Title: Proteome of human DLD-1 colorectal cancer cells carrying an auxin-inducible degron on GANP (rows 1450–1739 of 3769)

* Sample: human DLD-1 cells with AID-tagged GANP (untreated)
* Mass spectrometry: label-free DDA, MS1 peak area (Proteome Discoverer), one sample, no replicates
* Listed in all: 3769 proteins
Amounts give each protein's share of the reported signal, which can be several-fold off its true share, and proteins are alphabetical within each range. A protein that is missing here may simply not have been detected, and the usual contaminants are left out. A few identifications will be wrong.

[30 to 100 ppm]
symbol	description
AAK1	AP2-associated protein kinase 1
ABCF2	ATP-binding cassette sub-family F member 2
ABHD10	Palmitoyl-protein thioesterase ABHD10, mitochondrial
ABI1	Abl interactor 1
ACACA	Acetyl-CoA carboxylase 1
ACBD5	Acyl-CoA-binding domain-containing protein 5
ACOX1	Peroxisomal acyl-coenzyme A oxidase 1
AK1	Adenylate kinase isoenzyme 1
ALDH5A1	Succinate-semialdehyde dehydrogenase, mitochondrial
ANAPC7	Anaphase-promoting complex subunit 7
AP2S1	AP-2 complex subunit sigma
AP3B1	AP-3 complex subunit beta-1
APOL2	Apolipoprotein L2
APP	Amyloid-beta precursor protein
ARF5	ADP-ribosylation factor 5
ARFIP1	Arfaptin-1
ARHGAP18	Rho GTPase-activating protein 18
ASAH1	Acid ceramidase
ASF1A	Histone chaperone ASF1A
ATAD1	Outer mitochondrial transmembrane helix translocase
ATL2	Atlastin-2
ATL3	Atlastin-3
ATP6V1E1	V-type proton ATPase subunit E 1
ATP6V1H	V-type proton ATPase subunit H
BLMH	Bleomycin hydrolase
BLVRA	Biliverdin reductase A
BUD31	Protein BUD31 homolog
CAMK2D	Calcium/calmodulin-dependent protein kinase type II subunit delta
CBFB	Core-binding factor subunit beta
CCDC6	Coiled-coil domain-containing protein 6
CD2BP2	CD2 antigen cytoplasmic tail-binding protein 2
CD99	CD99 antigen
CDC5L	Cell division cycle 5-like protein
CDCP1	CUB domain-containing protein 1
CDH17	Cadherin-17
CDKN2AIP	CDKN2A-interacting protein
CERS2	Ceramide synthase 2
CGN	Cingulin
CHAMP1	Chromosome alignment-maintaining phosphoprotein 1
CHMP4B	Charged multivesicular body protein 4b
CIAO1	Probable cytosolic iron-sulfur protein assembly protein CIAO1
CLNS1A	Methylosome subunit pICln
CLPTM1	Putative lipid scramblase CLPTM1
COA4	Cytochrome c oxidase assembly factor 4 homolog, mitochondrial
COA7	Cytochrome c oxidase assembly factor 7
COPG2	Coatomer subunit gamma-2
CPSF2	Cleavage and polyadenylation specificity factor subunit 2
CPSF3	Cleavage and polyadenylation specificity factor subunit 3
CPT2	Carnitine O-palmitoyltransferase 2, mitochondrial
CRK	Adapter molecule crk
CRYBG2	Beta/gamma crystallin domain-containing protein 2
CSTF1	Cleavage stimulation factor subunit 1
CTSL	Procathepsin L
CUL4B	Cullin-4B
CYBA	Cytochrome b-245 light chain
CYFIP1	Cytoplasmic FMR1-interacting protein 1
CYP51A1	Lanosterol 14-alpha demethylase
CZIB	CXXC motif containing zinc binding protein
DAD1	Dolichyl-diphosphooligosaccharide--protein glycosyltransferase subunit DAD1
DAP3	Small ribosomal subunit protein mS29
DCK	Deoxycytidine kinase
DCPS	m7GpppX diphosphatase
DDRGK1	DDRGK domain-containing protein 1
DDX27	Probable ATP-dependent RNA helicase DDX27
DDX47	Probable ATP-dependent RNA helicase DDX47
DLG1	Disks large homolog 1
DNAJC2	DnaJ homolog subfamily C member 2
DNAJC3	DnaJ homolog subfamily C member 3
DPM1	Dolichol-phosphate mannosyltransferase subunit 1
DYNC1LI2	Cytoplasmic dynein 1 light intermediate chain 2
EDC3	Enhancer of mRNA-decapping protein 3
EEF1A1	Elongation factor 1-alpha 1
EHD4	EH domain-containing protein 4
EIF2B1	Translation initiation factor eIF2B subunit alpha
EIF2B3	Translation initiation factor eIF2B subunit gamma
EIF2B5	Translation initiation factor eIF2B subunit epsilon
ENDOD1	Endonuclease domain-containing 1 protein
ENY2	Transcription and mRNA export factor ENY2
EPDR1	Mammalian ependymin-related protein 1
EREG	Proepiregulin
ERLIN2	Erlin-2
EXOSC2	Exosome complex component RRP4
EXOSC3	Exosome complex component RRP40
EXOSC4	Exosome complex component RRP41
EXOSC6	Exosome complex component MTR3
FAM50A	Protein FAM50A
FAM83H	Protein FAM83H
FAM98A	Protein FAM98A
FKBP8	Peptidyl-prolyl cis-trans isomerase FKBP8
FLOT2	Flotillin-2
FTH1	Ferritin heavy chain
GALNT7	N-acetylgalactosaminyltransferase 7
GINS4	DNA replication complex GINS protein SLD5
GMPPA	Mannose-1-phosphate guanylyltransferase regulatory subunit alpha
GNAI2	Guanine nucleotide-binding protein G(i) subunit alpha-2
GNE	Bifunctional UDP-N-acetylglucosamine 2-epimerase/N-acetylmannosamine kinase
GNG12	Guanine nucleotide-binding protein G(I)/G(S)/G(O) subunit gamma-12
GNS	N-acetylglucosamine-6-sulfatase
GPD2	Glycerol-3-phosphate dehydrogenase, mitochondrial
GRB2	Growth factor receptor-bound protein 2
GRN	Progranulin
GSPT2	Eukaryotic peptide chain release factor GTP-binding subunit ERF3B
GTF2F1	General transcription factor IIF subunit 1
GTF2F2	General transcription factor IIF subunit 2
GTPBP4	GTP-binding protein 4
H1-5	Histone H1.5
H2BC14	Histone H2B type 1-M
HDAC1	Histone deacetylase 1
HDAC2	Histone deacetylase 2
HIBADH	3-hydroxyisobutyrate dehydrogenase, mitochondrial
HM13	Signal peptide peptidase
HMBS	Porphobilinogen deaminase
HSPA4L	Heat shock 70 kDa protein 4L
HTATIP2	Protein HTATIP2
HTATSF1	17S U2 SnRNP complex component HTATSF1
HYPK	Huntingtin-interacting protein K
IDE	Insulin-degrading enzyme
IDH3G	Isocitrate dehydrogenase [NAD] subunit gamma, mitochondrial
IGF2BP2	Insulin-like growth factor 2 mRNA-binding protein 2
ISOC1	Isochorismatase domain-containing protein 1
ITGB5	Integrin beta-5
ITPR3	Inositol 1,4,5-trisphosphate-gated calcium channel ITPR3
KLC1	Kinesin light chain 1
KPNA1	Importin subunit alpha-5
KPNA6	Importin subunit alpha-7
KYAT3	Kynurenine--oxoglutarate transaminase 3
LACTB2	Endoribonuclease LACTB2
LAMTOR5	Ragulator complex protein LAMTOR5
LEMD3	Inner nuclear membrane protein Man1
LGALS8	Galectin-8
LIMS1	LIM and senescent cell antigen-like-containing domain protein 1
LSM4	U6 snRNA-associated Sm-like protein LSm4
LSM8	U6 snRNA-associated Sm-like protein LSm8
MAK16	Protein MAK16 homolog
MBNL1	Muscleblind-like protein 1
MBOAT7	Membrane-bound acylglycerophosphatidylinositol O-acyltransferase MBOAT7
MIPEP	Mitochondrial intermediate peptidase
MMS19	MMS19 nucleotide excision repair protein homolog
MMUT	Methylmalonyl-CoA mutase, mitochondrial
MOV10	Helicase MOV-10
MPHOSPH10	U3 small nucleolar ribonucleoprotein protein MPP10
MRPL13	Large ribosomal subunit protein uL13m
MRPL39	Large ribosomal subunit protein mL39
MRPL46	Large ribosomal subunit protein mL46
MRPS22	Small ribosomal subunit protein mS22
MRPS27	Small ribosomal subunit protein mS27
MT2A	Metallothionein-2
MUC5AC	Mucin-5AC
MYH14	Myosin-14
MYO1D	Unconventional myosin-Id
NDUFA13	NADH dehydrogenase [ubiquinone] 1 alpha subcomplex subunit 13
NDUFAF2	NADH dehydrogenase [ubiquinone] 1 alpha subcomplex assembly factor 2
NDUFB6	NADH dehydrogenase [ubiquinone] 1 beta subcomplex subunit 6
NDUFB9	NADH dehydrogenase [ubiquinone] 1 beta subcomplex subunit 9
NDUFS8	NADH dehydrogenase [ubiquinone] iron-sulfur protein 8, mitochondrial
NHP2	H/ACA ribonucleoprotein complex subunit 2
NIF3L1	NIF3-like protein 1
NIFK	MKI67 FHA domain-interacting nucleolar phosphoprotein
NMD3	60S ribosomal export protein NMD3
NOC4L	Nucleolar complex protein 4 homolog
NOL11	Nucleolar protein 11
NOL6	Nucleolar protein 6
NOL9	Polynucleotide 5'-hydroxyl-kinase NOL9
NOP10	H/ACA ribonucleoprotein complex subunit 3
NPLOC4	Nuclear protein localization protein 4 homolog
NSA2	Ribosome biogenesis protein NSA2 homolog
NTMT1	N-terminal Xaa-Pro-Lys N-methyltransferase 1
NUCB2	Nucleobindin-2
NUCKS1	Nuclear ubiquitous casein and cyclin-dependent kinase substrate 1
NUP214	Nuclear pore complex protein Nup214
NUP62	Nuclear pore glycoprotein p62
NUP88	Nuclear pore complex protein Nup88
OGA	Protein O-GlcNAcase
OGT	UDP-N-acetylglucosamine--peptide N-acetylglucosaminyltransferase 110 kDa subunit
OXR1	Oxidation resistance protein 1
PAFAH1B1	Platelet-activating factor acetylhydrolase IB subunit beta
PAWR	PRKC apoptosis WT1 regulator protein
PCBD1	Pterin-4-alpha-carbinolamine dehydratase
PCNP	PEST proteolytic signal-containing nuclear protein
PDS5A	Sister chromatid cohesion protein PDS5 homolog A
PDXDC1	Pyridoxal-dependent decarboxylase domain-containing protein 1
PGP	Glycerol-3-phosphate phosphatase
PLAA	Phospholipase A-2-activating protein
PLOD1	Procollagen-lysine,2-oxoglutarate 5-dioxygenase 1
PLSCR1	Phospholipid scramblase 1
PNPO	Pyridoxine-5'-phosphate oxidase
PODXL	Podocalyxin
POGLUT3	Protein O-glucosyltransferase 3
POLE3	DNA polymerase epsilon subunit 3
POLR2C	DNA-directed RNA polymerase II subunit RPB3
POLR2L	DNA-directed RNA polymerases I, II, and III subunit RPABC5
POTEKP	Putative beta-actin-like protein 3
PPIL4	Peptidyl-prolyl cis-trans isomerase-like 4
PPP1CC	Serine/threonine-protein phosphatase PP1-gamma catalytic subunit
PPP2R1B	Serine/threonine-protein phosphatase 2A 65 kDa regulatory subunit A beta isoform
PPP4C	Serine/threonine-protein phosphatase 4 catalytic subunit
PRCP	Lysosomal Pro-X carboxypeptidase
PROCR	Endothelial protein C receptor
PRPF31	U4/U6 small nuclear ribonucleoprotein Prp31
PRPSAP2	Phosphoribosyl pyrophosphate synthase-associated protein 2
PSMD10	26S proteasome non-ATPase regulatory subunit 10
PTBP3	Polypyrimidine tract-binding protein 3
PTCD3	Small ribosomal subunit protein mS39
PTGES2	Prostaglandin E synthase 2
PTGFRN	Prostaglandin F2 receptor negative regulator
PTPN1	Tyrosine-protein phosphatase non-receptor type 1
PTPN23	Tyrosine-protein phosphatase non-receptor type 23
PWP1	Periodic tryptophan protein 1 homolog
PXN	Paxillin
QDPR	Dihydropteridine reductase
RAB27B	Ras-related protein Rab-27B
RAB3GAP1	Rab3 GTPase-activating protein catalytic subunit
RAB5A	Ras-related protein Rab-5A
RAD21	Double-strand-break repair protein rad21 homolog
RAD23B	UV excision repair protein RAD23 homolog B
RANBP3	Ran-binding protein 3
RCC1	Regulator of chromosome condensation
RFC5	Replication factor C subunit 5
RHOT2	Mitochondrial Rho GTPase 2
RIC8A	Chaperone Ric-8A
RMDN3	Regulator of microtubule dynamics protein 3
RPAP3	RNA polymerase II-associated protein 3
RPF2	Ribosome production factor 2 homolog
RRM2	Ribonucleoside-diphosphate reductase subunit M2
RRP12	RRP12-like protein
RRP15	RRP15-like protein
RTCA	RNA 3'-terminal phosphate cyclase
RTKN	Rhotekin
S100P	Protein S100-P
SACM1L	Phosphatidylinositol-3-phosphatase SAC1
SAMM50	Sorting and assembly machinery component 50 homolog
SAR1B	Small COPII coat GTPase SAR1B
SCAMP2	Secretory carrier-associated membrane protein 2
SCAMP3	Secretory carrier-associated membrane protein 3
SCCPDH	Saccharopine dehydrogenase-like oxidoreductase
SCD	Stearoyl-CoA desaturase
SDF2L1	Stromal cell-derived factor 2-like protein 1
SEC24C	Protein transport protein Sec24C
SEC61G	Protein transport protein Sec61 subunit gamma
SEC63	Translocation protein SEC63 homolog
SEPHS1	Selenide, water dikinase 1
SERPINB6	Serpin B6
SHTN1	Shootin-1
SIGMAR1	Sigma non-opioid intracellular receptor 1
SLC25A11	Mitochondrial 2-oxoglutarate/malate carrier protein
SLC27A2	Long-chain fatty acid transport protein 2
SMARCC2	SWI/SNF complex subunit SMARCC2
SPTLC1	Serine palmitoyltransferase 1
SRRM1	Serine/arginine repetitive matrix protein 1
SSR3	Translocon-associated protein subunit gamma
ST14	Suppressor of tumorigenicity 14 protein
SUMO1	Small ubiquitin-related modifier 1
SUPT4H1	Transcription elongation factor SPT4
TCERG1	Transcription elongation regulator 1
TFAM	Transcription factor A, mitochondrial
THOC2	THO complex subunit 2
THOC6	THO complex subunit 6
TIGAR	Fructose-2,6-bisphosphatase TIGAR
TIMM50	Mitochondrial import inner membrane translocase subunit TIM50
TIMM8A	Mitochondrial import inner membrane translocase subunit Tim8 A
TM9SF2	Transmembrane 9 superfamily member 2
TMCO1	Calcium load-activated calcium channel
TNKS1BP1	182 kDa tankyrase-1-binding protein
TNPO3	Transportin-3
TOLLIP	Toll-interacting protein
TPX2	Targeting protein for Xklp2
TRAPPC3	Trafficking protein particle complex subunit 3
TRIP11	Thyroid receptor-interacting protein 11
TRMT6	tRNA (adenine(58)-N(1))-methyltransferase non-catalytic subunit TRM6
TSFM	Elongation factor Ts, mitochondrial
TSNAX	Translin-associated protein X
TSPAN8	Tetraspanin-8
TSR1	Pre-rRNA-processing protein TSR1 homolog
TSTD1	Thiosulfate:glutathione sulfurtransferase
TTC1	Tetratricopeptide repeat protein 1
TYMS	Thymidylate synthase
UFC1	Ubiquitin-fold modifier-conjugating enzyme 1
UQCRQ	Cytochrome b-c1 complex subunit 8
USP39	Ubiquitin carboxyl-terminal hydrolase 39
USP47	Ubiquitin carboxyl-terminal hydrolase 47
UTP15	U3 small nucleolar RNA-associated protein 15 homolog
UTRN	Utrophin
VIM	Vimentin
WBP11	WW domain-binding protein 11
WDR36	WD repeat-containing protein 36
WDR82	WD repeat-containing protein 82
WFS1	Wolframin
XPO7	Exportin-7
ZC3H15	Zinc finger CCCH domain-containing protein 15
ZFR	Zinc finger RNA-binding protein